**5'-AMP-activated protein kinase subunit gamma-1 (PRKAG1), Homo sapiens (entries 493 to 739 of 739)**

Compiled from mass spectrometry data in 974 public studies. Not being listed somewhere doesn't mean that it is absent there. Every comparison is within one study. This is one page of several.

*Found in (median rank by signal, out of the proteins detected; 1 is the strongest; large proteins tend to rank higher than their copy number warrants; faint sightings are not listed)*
premotor cortex; #2400 of 3700 (1 study)
pancreatic cancer cells; #3300 of 7000 (2 studies, 3200 to 3400)
THP-1 cells (Homo sapiens with Semliki Forest virus); #2800 of 4900 (1 study)
vertebra bone marrow; #2900 of 5400 (1 study)
HEK293T cells (Homo sapiens with Severe acute respiratory syndrome coronavirus 2); #2900 of 5200 (1 study)
OMM2.3 cells; #2300 of 3300 (1 study)
OCI-AML3 cells; #2800 of 5100 (2 studies, 2600 to 3100)
trophoblast stem cells; #2600 of 4400 (1 study)
LNCaP cells; #3200 of 6300 (5 studies, 1300 to 3800)
bronchial epithelial cells (Homo sapiens with Severe acute respiratory syndrome-related coronavirus); #3000 of 5400 (1 study)
MUTZ-3 cells; #2600 of 4200 (1 study)
H4 cells; #2900 of 5100 (1 study)
frontal cortex; #2900 of 5100 (2 studies, 2100 to 3700)
HBEC3-KT cells; #2800 of 4600 (1 study)
bone marrow plasma cells; #3100 of 5900 (1 study)
BE(2)-C cells; #3500 of 7400 (1 study)
PEER cells; #2400 of 3400 (1 study)
KM12L4a cells; #3100 of 5600 (1 study)
mesenchymal stem cells; #2800 of 4800 (4 studies, 1100 to 4300)
1321N1 cells; #4200 of 11000 (1 study)
JeKo-1 cells; #3000 of 5500 (1 study)
mature monocyte-derived dendritic cells (Homo sapiens with human herpesvirus 1); #2500 of 3800 (1 study)
mature monocyte-derived dendritic cells (Homo sapiens with human herpesvirus 2); #2500 of 3800 (1 study)
NCI-H929 cells; #3800 of 8500 (1 study)
endothelial cells; #2700 of 4300 (1 study)
EGI-1 cells; #3100 of 5800 (1 study)
bronchial epithelial cells; #3000 of 5500 (1 study)
endothelial colony forming cells; #3800 of 8300 (1 study)
Mono-Mac-6 cells; #3200 of 6000 (1 study)
mature monocyte-derived dendritic cells; #2600 of 3800 (1 study)
CCRF-CEM cells; #2500 of 3600 (1 study)
Kasumi-1 cells; #2800 of 4500 (3 studies, 1700 to 2800)
SKM-1 cells; #3300 of 6000 (1 study)
RCC4 cells; #3400 of 6300 (1 study)
macrophages; #2600 of 3900 (1 study)
acute myeloid leukemia cells; #2800 of 4300 (1 study)
QBI-293 cells; #3500 of 7000 (1 study)
HaCaT cells (Homo sapiens with Human alphaherpesvirus 1); #3200 of 5800 (1 study)
kidney endothelial cells; #3900 of 8500 (1 study)
colon cancer cells; #3300 of 6100 (1 study)
cerebral cortex; #3200 of 5600 (1 study)
intermediate monocytes; #2700 of 4100 (1 study)
OCI-Ly1 cells; #3800 of 7900 (1 study)
LP-1 cells; #3900 of 8100 (1 study)
skull; #3100 of 5100 (1 study)
perirhinal cortex; #3100 of 4900 (1 study)
Flp-In T-REx 293 cells; #4000 of 8300 (1 study)
CD4+ T cells; #3900 of 7700 (2 studies, 3800 to 3900)
bronchial epithelial cells (Homo sapiens with Severe acute respiratory syndrome coronavirus 2); #3200 of 5400 (1 study)
ME-1 cells; #3400 of 5800 (1 study)
hippocampus; #3100 of 4800 (1 study)
OCI-AML2 cells; #3500 of 6100 (1 study)
brain microvascular endothelial cells; #3200 of 5300 (3 studies, 3200 to 3500)
vertebra; #3400 of 5700 (1 study)
high-grade glioma; #3000 of 4600 (1 study)
SCC13 cells; #2900 of 4400 (1 study)
entorhinal cortex; #3100 of 4800 (1 study)
pelvis; #3300 of 5400 (1 study)
KYSE-270 cells; #4100 of 8300 (1 study)
peripheral blood AML blasts; #3400 of 5500 (1 study)
SK-MEL-28 cells; #4700 of 11000 (1 study)
143B cells; #3100 of 4500 (1 study)
T-ALL cells; #4000 of 7500 (1 study)
SCaBER cells; #3400 of 5400 (1 study)
skin tumor; #3800 of 6500 (1 study)
A549-ACE2 cells (Homo sapiens with Severe acute respiratory syndrome-related coronavirus); #3600 of 5700 (1 study)
LS174T cells; #3700 of 6000 (1 study)
SK-N-BE(2) cells (Homo sapiens with Human alphaherpesvirus 3); #3500 of 5600 (1 study)
CA1 region of hippocampus; #3500 of 5300 (1 study)
RKO cells; #3700 of 5900 (5 studies, 970 to 4000)
aortic smooth muscle cells; #3500 of 5300 (1 study)
CD4+CCR6- T cells; #3400 of 5000 (1 study)
testis; #3700 of 5700 (1 study)
tumor pericytes; #3600 of 5600 (1 study)
CD34+ hematopoietic stem/progenitor cells; #4100 of 7000 (1 study)
SK-N-BE(2) cells; #4000 of 6600 (2 studies, 3600 to 4400)
cultured breast cell line; #4100 of 6900 (1 study)
Merkel cell carcinoma xenograft tumor (Homo sapiens with Mus musculus); #5200 of 11000 (1 study)
cholangiocytes; #4400 of 7500 (1 study)
HMC3 cells; #4600 of 8100 (2 studies, 3900 to 5200)
THP-1 macrophages (Homo sapiens with Vaccinia virus); #4400 of 7200 (1 study)
A-498 cells; #4500 of 7400 (1 study)
SU.86.86 cells; #4700 of 7900 (1 study)
luminal progenitor cells; #4000 of 5800 (1 study)
embryoid bodies; #4700 of 7200 (1 study)
KBM-7 cells; #4800 of 7500 (1 study)
JJN-3 cells; #5100 of 8400 (1 study)
RC-K8 cells; #5000 of 7800 (1 study)
KCNR cells; #5600 of 8700 (1 study)
mammary xenograft tumor (Homo sapiens with Mus musculus); #5600 of 8100 (1 study)
Mast97 cells; #5900 of 8700 (1 study)

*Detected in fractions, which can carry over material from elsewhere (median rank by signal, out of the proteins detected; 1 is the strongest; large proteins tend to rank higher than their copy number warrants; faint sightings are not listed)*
16HBE14o- cells, microvesicles; #380 of 3800 (1 study)
metastatic melanoma tissue, extracellular vesicles; #630 of 6000 (1 study)
brain white matter, myelin; #600 of 4600 (1 study)
16HBE14o- cells, microvesicles (Homo sapiens with Mycobacteroides abscessus); #640 of 4500 (1 study)
DOK cells, migrasomes; #490 of 2300 (1 study)
LAPC-4 cells, extracellular vesicles; #840 of 5600 (1 study)
liver, microsomes; #750 of 3800 (1 study)
glioblastoma cells, mitochondria-associated membranes; #1100 of 7500 (1 study)
liver, low-speed pellet; #830 of 3600 (1 study)
neuroblastoma xenograft, plasma membrane; #1000 of 4400 (1 study)
Jurkat cells, extracellular vesicles; #990 of 4100 (2 studies, 890 to 1100)
PC-3 cells, extracellular vesicles; #950 of 3600 (1 study)
KE-37 cells, centrosomes; #880 of 3000 (1 study)
engineered vascular tissue, ECM-enriched extract (guanidine); #1500 of 7800 (1 study)
fibroblasts, cytosol; #1400 of 6100 (1 study)
LNCaP cells, extracellular vesicles; #1100 of 3800 (1 study)
angular gyrus, Sarkosyl-soluble fraction; #1200 of 4000 (1 study)
cerebral cortex, synaptoneurosomes; #1400 of 5400 (1 study)
fibroblasts, cytosol (Homo sapiens with Murine respirovirus); #1600 of 5900 (1 study)
HEK293F cells, cytoplasm; #1600 of 5700 (1 study)
spinal cord, synaptoneurosomes; #1500 of 5500 (1 study)
cerebral cortex, microvessels; #1600 of 6100 (1 study)
A549 cells, late endosomes (Homo sapiens with Influenza A virus); #1800 of 7200 (1 study)
K562 cells, NP-40-soluble fraction; #1600 of 5400 (1 study)
engineered vascular tissue, soluble extract; #2000 of 8100 (1 study)
IMR-90 cells, insoluble fraction; #2100 of 7300 (1 study)

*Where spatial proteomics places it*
cytosol; NCI-H727 cells, HEK293 cells, SGBS preadipocytes, iNeurons, A549 cells
cytosol, including cytoskeleton; HCC827 cells, MCF7 cells

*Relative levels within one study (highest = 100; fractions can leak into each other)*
hepatocytes 100, Kupffer cells 26, hepatic stellate cells 15, liver sinusoidal endothelial cells 11
foreskin fibroblasts 100, induced pluripotent stem cells 44, embryoid bodies 37
Caki-2 cells 100, Caki-1 cells 33
UT-7 cells 100, ML-2 cells 86, HEL92.1.7 cells 85, SIG-M5 cells 80, down to OCI-AML2 cells 40
A375 cells 100, SK-MEL-1 cells 86, SK-MEL-3 cells 79, RPMI-7951 cells 68, down to SH-4 cells 36
TT cells 100, COR-L24 cells 61, KYSE-270 cells 27, SU.86.86 cells 18
U2OS cells 100, HEK293T cells 76, RPE1 cells 57, HCT116 cells 53
MCF7 cells 100, Jurkat cells 83, SK-MEL-147 cells 74, SK-MEL-2 cells 69, down to A431 cells 44
AsPC-1 cells 100, PANC-1 cells 64, Panc 10.05 cells 52, SW1990 cells 26, down to MIA PaCa-2 cells 21
CaOV3 cells 100, IGROV1 cells 90, OVSAHO cells 89, NIH:OVCAR-3 cells 84, down to ES-2 cells 42
fractions of neural stem cells: cytosol 100, whole 92, nucleus 45
MOLM-16 cells 100, K562 cells 85, NOMO-1 cells 40
fractions of MDA-MB-231 cells: motile vesicles 100, blebbisomes 82, small extracellular vesicles 75, large extracellular vesicles 46

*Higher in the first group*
human A549 lung adenocarcinoma cells; bleomycin (60 ug/mL, 72 h) vs DMSO control: 1.6x (n=5)
human ASC/TERT1 adipose-derived mesenchymal stem cells carrying an empty vector; osteogenic induction for 14 days vs growth medium (day 0), mock control cells: 2.1x (n=3)
human ASC/TERT1 adipose-derived mesenchymal stem cells carrying a control shRNA vector; osteogenic induction for 14 days vs growth medium (day 0), control shRNA cells: 2.2x (n=3)
human Calu-3 cells; SARS-CoV-2 infection (24 h) vs mock: 1.5x (n=3)
chronically stimulated human primary CD8+ T cells expanded in culture; TWS119 (7 µmol/L) vs DMSO: 1.7x (n=3)
10-week cortical organoids differentiated from human induced pluripotent stem cells vs human induced pluripotent stem cells (UCLiOO017-A-1 line); cortical organoids (IDMA medium) vs undifferentiated iPSCs: 4.9x (n=3)
10-week cortical organoids differentiated from human induced pluripotent stem cells vs human induced pluripotent stem cells (UCLiOO017-A-1 line); cortical organoids (BrainPhys medium) vs undifferentiated iPSCs: 5.3x (n=3)
human HCT116 cells with auxin-inducible degron-tagged UPF1; auxin-induced UPF1 depletion (15 h) vs DMSO: 1.5x (n=5)
human HCT116 cells with auxin-inducible degron-tagged UPF1; auxin-induced UPF1 depletion (18 h) vs DMSO: 1.7x (n=5)
human HCT116 cells with auxin-inducible degron-tagged UPF1; auxin-induced UPF1 depletion (24 h) vs DMSO: 1.7x (n=4)
human HEK293T cells; MG132 vs DMSO in cysteine-free medium: 2.5x (n=4)
human HEK293T cells; MLN4924 vs DMSO in cysteine-free medium: 1.9x (n=4)
CD34-positive hematopoietic stem cells from mobilized peripheral blood of healthy donors, expanded in vitro; 14 days on 2D polystyrene vs day 0: 1.6x (n=4)
CD34-positive hematopoietic stem cells from mobilized peripheral blood of healthy donors, expanded in vitro; 14 days on 3D PDMS scaffolds vs day 0: 1.6x (n=4)
human hTERT RPE-1 retinal pigment epithelial cells; ionizing radiation-induced senescence vs proliferating cells: 2x (n=4)
human imBMEP-A immortalized bone marrow erythroid progenitor cells; day 7 vs day 0 of differentiation: 2.1x (n=8)
induced hepatocytes differentiated from human iPSCs in culture vs human induced pluripotent stem cells; induced hepatocytes vs iPSCs, both control: 1.6x (n=5)
human hiPSC-derived Ngn2-induced neurons vs human hiPSCs; Ngn2-induced neurons (18 days) vs hiPSCs: 1.9x (n=2)
H9 human embryonic stem cells differentiating into induced neurons by NGN2 induction; day 4 vs day 0 of neuronal differentiation: 1.6x (n=2)
H9 human embryonic stem cells differentiating into induced neurons by NGN2 induction; day 6 vs day 0 of neuronal differentiation: 1.7x (n=2)
H9 human embryonic stem cells differentiating into induced neurons by NGN2 induction; day 8 vs day 0 of neuronal differentiation: 1.8x (n=2)
H9 human embryonic stem cells differentiating into induced neurons by NGN2 induction; day 10 vs day 0 of neuronal differentiation: 1.9x (n=2)
H9 human embryonic stem cells differentiating into induced neurons by NGN2 induction; day 12 vs day 0 of neuronal differentiation: 1.8x (n=2)
human iPSC-derived NGN2-induced glial-free excitatory neurons (igNeurons) differentiated from iPSCs; day 40 neurons vs undifferentiated iPSCs: 2.1x (n=3)
human iPSC-derived cells carrying doxycycline-inducible NGN2, cultured feeder-free; day 7 of neuronal induction vs undifferentiated iPSCs: 2.1x (n=3)
human iPSC-derived cells carrying doxycycline-inducible NGN2, cultured feeder-free; day 14 of neuronal induction vs undifferentiated iPSCs: 2.6x (n=3)
human iPSC-derived cardiomyocytes; day 60 vs day 5 of maturation, wild type: 5.2x (n=3)
human iPSC-derived cardiomyocytes; day 60 vs day 5 of maturation, cTnC D65A mutant: 4.9x (n=3)
human iPSC-derived endothelial cells vs human induced pluripotent stem cells; iPSC-derived endothelial cells (day 21) vs undifferentiated iPSCs: 2.2x (n=3)
human induced pluripotent stem cells differentiated into keratinocytes in culture; day 17 of differentiation vs day 0: 2.7x (n=5)
human KOLF2.1J iPSCs differentiated into neurons in culture; day 7 of neuronal differentiation vs undifferentiated iPSCs: 2x (n=5)
human KOLF2.1J iPSCs differentiated into neurons in culture; day 10 of neuronal differentiation vs undifferentiated iPSCs: 3x (n=5)
human KOLF2.1J iPSCs differentiated into neurons in culture; day 14 of neuronal differentiation vs undifferentiated iPSCs: 3.3x (n=5)
human KOLF2.1J iPSCs differentiated into neurons in culture; day 21 of neuronal differentiation vs undifferentiated iPSCs: 3.4x (n=5)
human KOLF2.1J iPSCs differentiated into neurons in culture; day 28 of neuronal differentiation vs undifferentiated iPSCs: 3.3x (n=5)
human Ff-I01 iPSCs differentiated into hepatocyte-like cells in 2D culture; day 21 of differentiation vs day 0 iPSCs: 1.6x (n=3)
human jejunal enteroids derived from adult stem cells; basal-out suspension culture vs Matrigel culture, both in differentiation medium for 6 days: 1.5x (n=4)
human jejunal enteroids derived from adult stem cells; apical-out suspension culture vs Matrigel culture, both in differentiation medium for 6 days: 1.6x (n=4)
human K029A melanoma cells; chronic BRAF-inhibitor resistant vs parental, both DMSO-treated: 1.8x (n=3)
human K562 chronic myeloid leukemia cells and their imatinib-resistant derivative ImR; imatinib-resistant ImR vs parental K562, both drug-free: 1.7x (n=4)
immortalized human KM155C25 skeletal muscle satellite cells; differentiation day 4 (96 h) vs proliferating myoblasts (day -1): 1.4x (n=3)
human LUHMES cells differentiated towards neurons in culture; day 15 of differentiation vs day 0, wild type: 2.2x (n=3)
human MCF10A cells; TGF-β1 (10 days) vs untreated: 1.3x (n=2)
human MCF7 breast cancer cells; long-term estrogen-deprived (LTED) vs parental, both serum-starved and unstimulated: 1.9x (n=3)
human MCF7 breast cancer cells; long-term estrogen-deprived (LTED) cells in their own estrogen-free medium vs parental cells in normal medium: 2x (n=3)
human MCF7 breast cancer cells; long-term estrogen deprivation vs parental regular medium: 2.1x (n=3)
primary human myotubes differentiated in culture from skeletal muscle myoblasts in serum-free medium; day 10 vs day 1 of differentiation, without IGF1: 1.8x (n=4)
primary human myotubes differentiated in culture from skeletal muscle myoblasts in serum-free medium; day 10 vs day 1 of differentiation, with IGF1: 1.8x (n=4)
3D neural stem cell spheroids derived from human SBAD2 iPSCs by neural induction vs human SBAD2 induced pluripotent stem cells; day 21 neural stem cells vs day 0 iPSCs: 2x (n=5)
human PC3 prostate cancer cells vs human RWPE-1 benign prostate epithelial cells; PC3 prostate cancer cells vs benign RWPE-1 cells, both in MEM: 1.5x (n=3)
laser-microdissected cells from formalin-fixed prostate tissue of a patient with signet ring cell carcinoma; signet ring carcinoma cells vs non-cancerous epithelial cells: 1.8x (n=3)
human ReNcell neural stem cells differentiated into neurons; day 8 vs day 0 of neuronal induction, 2D culture: 1.6x (n=2)
human ReNcell neural stem cells differentiated into neurons; day 18 vs day 0 of neuronal induction, 2D culture: 1.6x (n=2)
human ReNcell neural stem cells differentiated into neurons; day 8 vs day 0 of neuronal induction, 3D culture: 1.5x (n=2)
human ReNcell neural stem cells differentiated into neurons; day 18 vs day 0 of neuronal induction, 3D culture: 1.8x (n=2)
human RPE1 cells arrested in G1 with palbociclib; palbociclib 6 days vs 2 days: 1.3x (n=3)
human SH-SY5Y neuroblastoma cells; retinoic acid then retinoic acid plus TPA in 3% FBS for 6 days vs undifferentiated: 1.7x (n=3)
human pluripotent stem cells differentiating into cerebral organoids; 8 days vs 0 min of differentiation: 1.3x (n=4)
chromatin fraction of human U2OS cells; H2O2 (5 min) vs untreated: 2.3x (n=4)
chromatin fraction of human U2OS cells; H2O2 (20 min) vs untreated: 1.7x (n=4)
human WERI-RB1 retinoblastoma cells; etoposide-resistant WERI-ETOR vs parental WERI-RB1: 1.7x (n=5)

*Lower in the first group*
extracellular vesicles isolated from human amniotic fluid; term vs second trimester gestation: 1.8x (n=6)
primary human brain astrocytes cultured from healthy cortical tissue; SARS-CoV-2 infection vs mock: 1.4x (n=3)
primary human brain astrocytes cultured from healthy cortical tissue; HIV-1 and SARS-CoV-2 co-infection vs mock: 1.6x (n=3)
primary B cells isolated from human peripheral blood and cultured; EBV infection (4 days) vs uninfected: 1.5x (n=3)
chromatin fraction of human BLaER1 cells; 24 h after induction vs uninduced, both DMSO vehicle: 1.6x (n=3)
human HCC827 lung adenocarcinoma cells; gefitinib-resistant HCC827/GR vs parental HCC827: 1.8x (n=3)
FBXO31-knockout human HEK293T cells carrying Shield-1-inducible DD-FLAG-FBXO31; FBXO31 D334N vs wild-type FBXO31, both induced with Shield-1 for 12 h: 1.4x (n=3)
human induced pluripotent stem cells 201B7 vs human dermal fibroblasts HDF1388 in culture; iPSC 201B7 vs parental dermal fibroblasts: 2.1x (n=3)
human Ff-I01 iPSCs differentiated into hepatocyte-like cells in 2D culture; day 17 of differentiation vs day 0 iPSCs: 1.5x (n=2)
liver tissue from patients with hepatocellular carcinoma; hepatocellular carcinoma tumor vs adjacent non-tumor tissue: 2x (n=124)
liver tissue of hepatocellular carcinoma patients; hepatocellular carcinoma tumor vs matched adjacent non-tumor tissue: 2.2x (n=8)
formalin-fixed paraffin-embedded liver tissue from patients with hepatocellular carcinoma; lymphocyte-rich hepatocellular carcinoma vs adjacent normal tissue: 2.1x (n=13)
immune cell-depleted cell pellets (tumor, hepatocyte and stromal cells) from liver tissue of patients with hepatocellular carcinoma; hepatocellular carcinoma tumor vs adjacent non-tumorous liver: 2x (n=29)
RIPA-soluble protein fraction of human liver tissue; severe alcohol-related hepatitis vs healthy liver: 2x (n=11)
RIPA-insoluble protein fraction of human liver tissue; severe alcohol-related hepatitis vs healthy liver: 1.9x (n=11)
human LNCaP prostate cancer cells vs human RWPE-1 benign prostate epithelial cells; LNCaP prostate cancer cells vs benign RWPE-1 cells, both in MEM: 2.2x (n=3)
membrane proteins from human lung adenocarcinoma cell lines; CL1-5 cell line vs CL1-0 cell line: 3.8x (n=3)
human PaTu-8902 pancreatic cancer cells; 500 nM brequinar (7 days) vs DMSO: 2.2x (n=3)
human PaTu-8902 pancreatic cancer cells; 5 uM brequinar (7 days) vs DMSO: 2x (n=3)
human SH-SY5Y neuroblastoma cells; differentiated vs undifferentiated, wild type: 1.9x (n=3)
human U251 glioblastoma cells under continuous temozolomide treatment; temozolomide for 6 days vs untreated: 1.5x (n=5)
human WaGa Merkel cell carcinoma cells; TA shRNA knockdown vs no knockdown, both with doxycycline for 9 days: 1.9x (n=3)

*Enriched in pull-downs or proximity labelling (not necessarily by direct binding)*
anti-FLAG pull-downs from human 293FT cells; FLAG-SPSB1 pull-down vs empty vector pull-down: quantified only in SPSB1 bait (n=4)
anti-FLAG pull-downs from human 293GP cells; FLAG-RSK3 pull-down vs empty FLAG vector pull-down: quantified only in FLAG-RSK3 (n=3)
streptavidin pull-downs of biotinylated proteins from human Flp-In T-REx 293 cells expressing FLAG-TurboID constructs; FLAG-TurboID-UPF1 vs FLAG-TurboID alone, in SMG7 knockout cells: quantified only in UPF1 SMG7 KO (n=3)
StrepTactin pull-downs from doxycycline-induced human HEK 293 cells overexpressing a Strep-HA-tagged bait; SLC4A3 pull-down vs GFP alone: 14x (n=2)
StrepTactin pull-downs from doxycycline-induced human HEK 293 cells overexpressing a Strep-HA-tagged bait; SLC4A4 pull-down vs GFP alone: 130x (n=2)
streptavidin pull-downs of biotinylated proteins from human HEK293 DPP9 knockout Flp-In T-REx cells; HA-miniTurboID-DPP9 pull-down vs DPP9 knockout cells without bait: quantified only in mTB-DPP9 bait (n=3)
Strep affinity pull-downs from human HEK293T cells; TwinStrep-AMPK alpha1 pull-down vs vector control pull-down: 23x (n=3)
human 293T cells expressing APEX2 alone or APEX2-tagged ER exit site components; APEX2-SEC31A vs APEX2 alone, in TECPR2 mutant cells: quantified only in MUT SEC31A (n=4)
anti-FLAG pull-downs from human HEK293T cells expressing dCas9 and a CXCR4-targeting gRNA; MCP-HSF1-BEL1 pull-down vs unfused MCP pull-down: quantified only in HSF1-BEL1 (n=4)
streptavidin pull-downs of biotinylated proteins from human RKO cells expressing TurboID-TRIM52 vs streptavidin pull-downs of biotinylated proteins from human RKO cells expressing TurboID-EGFP; TurboID-TRIM52 pull-down vs TurboID-EGFP pull-down, both with epoxomicin: 2.6x (n=3)
streptavidin pull-downs of APEX-biotinylated proteins from tetracycline-induced human U2OS cells under sodium arsenate stress; G3BP1-APEX vs NES-APEX pull-down, both with QUMA-1 and arsenate stress: 2.7x (n=4)

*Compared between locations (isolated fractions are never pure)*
extracellular vesicles isolated by density gradient from postmortem brain tissue of individuals with Alzheimer's disease; density fraction 4 (endo-lysosomal-enriched EVs) vs fraction 1 (plasma membrane-enriched EVs): 2.4x higher (n=8)
archival FFPE triple-negative breast cancer tissue, laser-microdissected cellular neighborhoods; immune-enriched vs tumor-enriched cellular neighborhood: 1.9x higher (n=4)
Homo sapiens CD4+ T cells; nucleus vs cytosol, resting cells: 4.9x lower (n=3)
Homo sapiens CD4+ T cells; membrane/organelle fraction vs cytosol, resting cells: 2.9x lower (n=3)
cortical brain tissue of healthy adult humans; isolated cerebral vessels vs bulk cortical tissue: 3.2x higher (n=4)
Homo sapiens; fibroblasts vs iPSCs: 2.3x higher (n=3)
Homo sapiens; foreskin fibroblasts vs H9 embryonic stem cells: 1.7x higher (n=3)
Homo sapiens; foreskin fibroblasts vs HS980 embryonic stem cells: 1.7x higher (n=3)
Homo sapiens foreskin fibroblasts; nuclear vs cytoplasmic fraction, mock-infected: 5.6x lower (n=3)
Homo sapiens HEK293F cells; nuclear fraction vs cytoplasmic fraction: 1.9x lower (n=4)
Homo sapiens; hepatic stellate cells vs hepatocytes: 5.2x lower (n=3)
extracellular vesicles from conditioned medium of human Jurkat cells; 30,000 g pellet vs 10,000 g pellet: 1.7x higher (n=3)
extracellular vesicles from conditioned medium of human Jurkat cells; 100,000 g pellet vs 10,000 g pellet: 2.9x higher (n=3)
Homo sapiens; KURAMOCHI vs OVSAHO cells: 2x lower (n=6)
Homo sapiens; KURAMOCHI vs NIHOVCAR3 cells: 1.9x lower (n=6)
Homo sapiens; KURAMOCHI vs CAOV3 cells: 2.4x lower (n=6)
Homo sapiens; liver sinusoidal endothelial cells vs hepatocytes: 8.6x lower (n=3)
Homo sapiens; low-density vs normal-density neutrophils, both from G-CSF-treated donors: 3.6x lower (n=6)
human neural stem cells; nucleus vs whole cell input: 1.9x lower (n=4)
human neural stem cells; nucleus vs cytosol: 2.3x lower (n=4)
Homo sapiens; hSYN1::dTomato+ neurons vs SOX2::EGFP+ progenitors at day 40: 1.4x lower (n=3)